TFF3 – Trefoil factor 3, Homo sapiens

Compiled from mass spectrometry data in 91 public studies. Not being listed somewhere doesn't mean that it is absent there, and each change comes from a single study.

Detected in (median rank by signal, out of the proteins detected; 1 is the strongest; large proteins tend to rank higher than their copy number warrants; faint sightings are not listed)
* duodenal organoid cells  #7 of 23 (1 study)
* intestine  #87 of 2200 (1 study)
* feces  #61 of 610 (1 study)
* thyroid  #120 of 1900 (3 studies, 84 to 180)
* saliva  #98 of 810 (8 studies, middle half 76 to 200)
* nasal secretions  #140 of 1400 (1 study)
* jejunal mucosa  #330 of 6400 (1 study)
* amniotic fluid  #190 of 1800 (1 study)
* urine  #170 of 1300 (8 studies, middle half 120 to 500)
* semen  #190 of 1300 (2 studies, 150 to 230)
* stool  #110 of 370 (1 study)
* ileal surface epithelium  #200 of 1100 (1 study)
* sputum  #240 of 1400 (4 studies, 120 to 760)
* terminal ileum  #280 of 1500 (1 study)
* colon mucosa  #490 of 3700 (4 studies, 86 to 620)
* feces (microbial community with Homo sapiens)  #110 of 170 (1 study)
* saliva (microbial community with Homo sapiens)  #320 of 1200 (2 studies, 160 to 480)
* proximal colon  #440 of 1600 (1 study)
* ascending colon  #530 of 2300 (1 study)
* distal colon  #450 of 1600 (1 study)
* colon  #950 of 4400 (7 studies, 310 to 2400)
* tear fluid and conjunctival cells  #480 of 1100 (1 study)
* 3D intestinal model (Homo sapiens with Entamoeba histolytica)  #520 of 1200 (1 study)
* jejunal enterocytes  #1200 of 6200 (1 study)
* ileum  #890 of 3500 (1 study)
* choroid plexus organoids  #1200 of 6300 (1 study)
* rectal cancer  #990 of 4000 (1 study)
* uterine fluid  #770 of 2400 (1 study)
* intestinal organoids  #550 of 1200 (2 studies, 10 to 1100)
* thyroid gland  #1300 of 4000 (1 study)
* ocular surface  #870 of 1600 (1 study)
* prostate  #1100 of 2500 (2 studies, 630 to 1600)
* colorectal tumor  #1300 of 3300 (3 studies, 970 to 1700)
* colon organoids  #1700 of 4900 (2 studies, 900 to 2600)
* jejunal enteroids  #2100 of 6700 (1 study)
* NCI-H660 cells  #2600 of 9500 (1 study)
* nasal mucosa  #1700 of 4000 (1 study)
* metastatic pancreatic ductal adenocarcinoma tumor  #2600 of 7000 (1 study)
* LS180 cells  #4300 of 11000 (1 study)
* BT-474 cells  #4200 of 8000 (2 studies, 2200 to 6100)
* pancreatic neuroendocrine neoplasm  #4100 of 7000 (1 study)
* pancreatic stroma  #3700 of 5300 (1 study)
* colorectal cancer organoids  #4300 of 6400 (1 study)
* MCF-7 cells  #5300 of 8300 (3 studies, 390 to 5500)

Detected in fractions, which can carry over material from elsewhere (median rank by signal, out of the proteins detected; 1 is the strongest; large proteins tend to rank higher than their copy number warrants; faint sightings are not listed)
* amniotic fluid, extracellular vesicles  #35 of 1900 (1 study)
* colorectal cancer organoids, culture medium  #54 of 3700 (1 study)
* saliva, extracellular vesicles  #76 of 900 (2 studies, 59 to 94)
* amniotic fluid, depleted of abundant proteins (Homo sapiens with Human cytomegalovirus)  #210 of 960 (1 study)
* urine, extracellular vesicles  #360 of 1700 (2 studies, 170 to 550)
* LS1034 cells, culture medium  #1300 of 5700 (1 study)

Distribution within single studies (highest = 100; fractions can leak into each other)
* HCC1419 cells 100, MCF7 cells 13, T47D cells 10, BT-20 cells 10, down to SUM149PT cells 7
* NCI-H1437 cells culture medium 100

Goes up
* IKKα knockout vs wild type [human colorectal cancer patient-derived organoid cells]: quantified only in IKKα knockout (n=3)
* neoplastic parenchyma vs histologically healthy acinar parenchyma [microdissected parenchymal regions of pancreas from pancreatic ductal adenocarcinoma patients]: 7.3x (n=9)
* palbociclib (7 days) vs DMSO [serum-free culture medium of human MDA-MB-231 breast cancer cells]: 4.1x (n=3)

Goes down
* apical-out suspension culture vs Matrigel culture, both in differentiation medium for 6 days [human jejunal enteroids derived from adult stem cells]: 8.2x (n=4)
* 10-fold excess cysteine vs complete medium (24 h) [human SKBR3 cells]: 3x (n=3)

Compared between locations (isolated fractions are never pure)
* TPH1-Venus positive enterochromaffin cells vs TPH1-Venus negative cells [FACS-sorted cells from human duodenal organoids]: 3.3x higher (n=5)
* Venus-positive (proglucagon-expressing) cells vs Venus-negative cells [FACS-sorted cells from human ileal organoids with a Venus reporter in the proglucagon gene]: quantified only in Venus negative (n=3)
* ductal organoids vs exocrine tissue [Homo sapiens]: quantified only in Ductal organoids (n=2)